OPG107 – Protein OPG107 in Vaccinia virus [P08583]

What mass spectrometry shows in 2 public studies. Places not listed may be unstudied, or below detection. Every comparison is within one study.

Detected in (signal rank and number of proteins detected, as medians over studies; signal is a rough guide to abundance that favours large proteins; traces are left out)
  HFFF-TERT fibroblasts (Homo sapiens with Vaccinia virus) | no. 3500 of 7200 (1 study)

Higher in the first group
  human PANC-1 pancreatic carcinoma cells; vvDD-IL15 vaccinia virus infection vs mock: 4.5× (n=4)
  human PANC-1 pancreatic carcinoma cells; vvDD-IL2 vaccinia virus infection vs mock: 4.4× (n=4)

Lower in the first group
  human HFFF-TERT fibroblasts; MG132 (from 2 h after infection) vs no MG132, in vaccinia virus infection at 12 h: 3.4× (n=3)

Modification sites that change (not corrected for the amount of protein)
  S7 phosphorylation (P08583): human PANC-1 pancreatic carcinoma cells; vvDD-IL2 vaccinia virus infection vs mock: 1.9× higher (n=4)